# Arabidopsis thaliana At1g50380 (Prolyl endopeptidase)

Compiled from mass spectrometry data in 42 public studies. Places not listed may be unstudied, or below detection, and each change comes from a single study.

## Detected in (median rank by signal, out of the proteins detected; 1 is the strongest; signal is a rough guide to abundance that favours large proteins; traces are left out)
• seed: rank 400 of 1400 (3 studies, 370 to 460)
• mature pollen: rank 700 of 3700 (1 study)
• dry seed: rank 660 of 2800 (1 study)
• leaf epidermis (Arabidopsis thaliana with Fusarium graminearum): rank 860 of 3600 (1 study)
• root: rank 1500 of 6600 (3 studies, 1300 to 1600)
• leaf epidermis: rank 1200 of 3700 (1 study)
• cultured cells: rank 1400 of 4700 (2 studies, 1000 to 1700)
• seedling: rank 1300 of 4300 (13 studies, middle half 1100 to 1600)
• whole plant: rank 1900 of 4600 (5 studies, 940 to 4000)
• leaf: rank 1600 of 3000 (6 studies, 710 to 3000)
• shoot: rank 1900 of 3700 (3 studies, 1800 to 2200)
• rosette: rank 1700 of 2500 (1 study)

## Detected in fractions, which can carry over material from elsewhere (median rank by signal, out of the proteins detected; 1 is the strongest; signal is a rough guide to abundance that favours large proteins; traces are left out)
• hypocotyl, cytosol: rank 360 of 2900 (1 study)
• seed, monosomes: rank 860 of 6300 (1 study)
• leaf apoplast, apoplastic fluid: rank 500 of 1800 (1 study)
• leaf apoplast, apoplastic fluid (Arabidopsis thaliana with Albugo laibachii): rank 530 of 2000 (1 study)
• seed, polysomes: rank 1200 of 5300 (1 study)
• cell suspension culture, soluble fraction: rank 1800 of 6000 (1 study)

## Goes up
• simultaneous copper and iron deficiency vs control — rosette leaves of hydroponically grown Arabidopsis thaliana Col-0 plants — 2.4-fold (n=4)
• Cvi-0 vs Col-0, imbibed seeds, monosomal fraction — seeds of Arabidopsis thaliana accession Cvi-0 vs seeds of Arabidopsis thaliana accession Col-0 — 3.7-fold (n=3)
• Cvi-0 vs Col-0, imbibed seeds, polysomal fraction — seeds of Arabidopsis thaliana accession Cvi-0 vs seeds of Arabidopsis thaliana accession Col-0 — 2.2-fold (n=3)
• carbon starvation vs control with carbon, in atg5 knockout — Arabidopsis thaliana plants — 1.6-fold (n=4)
• nitrogen starvation vs control with nitrogen, in atg7 knockout — Arabidopsis thaliana plants — 1.6-fold (n=4)
• nitrogen starvation vs control with nitrogen, in atg8 nine-gene mutant — Arabidopsis thaliana plants — 1.6-fold (n=4)

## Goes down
• YFP-AFP2 overexpression vs dwa1 dwa2 double mutant, both in dwa1 dwa2 background — dry seeds of Arabidopsis thaliana — 1.6-fold (n=3)
• 48 h vs 26 h after imbibition — seeds of Arabidopsis thaliana Col-0 — 2.4-fold (n=3)
• 72 h vs 48 h after imbibition — seeds of Arabidopsis thaliana Col-0 — 2.4-fold (n=3)

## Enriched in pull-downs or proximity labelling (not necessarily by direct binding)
• YFP-RH3 pull-down vs untransformed control, Pst DC3000 hrcC- inoculated — anti-GFP pull-downs from leaves of adult Arabidopsis thaliana plants inoculated with Pseudomonas syringae pv. tomato DC3000 hrcC- — quantified only in RH3 hrcC- (n=3)
• YFP-RH3 pull-down vs untransformed control, Pst DC3000 (HopZ1a) inoculated — anti-GFP pull-downs from leaves of adult Arabidopsis thaliana plants inoculated with Pseudomonas syringae pv. tomato DC3000 (HopZ1a) — quantified only in RH3 HopZ1a (n=3)